**XP_020947197.1, myosin-9, Sus scrofa**

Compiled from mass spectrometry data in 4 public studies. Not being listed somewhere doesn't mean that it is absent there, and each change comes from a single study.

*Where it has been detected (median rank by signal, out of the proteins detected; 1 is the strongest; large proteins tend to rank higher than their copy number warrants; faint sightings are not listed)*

muscle satellite cells: no. 35 of 2700 (1 study)
mandibular alveolar bone: no. 18 of 400 (1 study)
maxillary alveolar bone: no. 21 of 430 (1 study)
skeletal muscle (thigh): no. 130 of 1700 (1 study)
skeletal muscle (upper arm): no. 130 of 1600 (1 study)
skeletal muscle: no. 170 of 1800 (2 studies, 160 to 180)
heart: no. 200 of 1300 (2 studies, 150 to 250)
biceps femoris muscle: no. 260 of 910 (1 study)
triceps brachii muscle: no. 390 of 950 (1 study)

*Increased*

DMD exon 52 deletion vs wild type, 4 months old [skeletal muscle of domestic pigs]: 9.7x (n=4)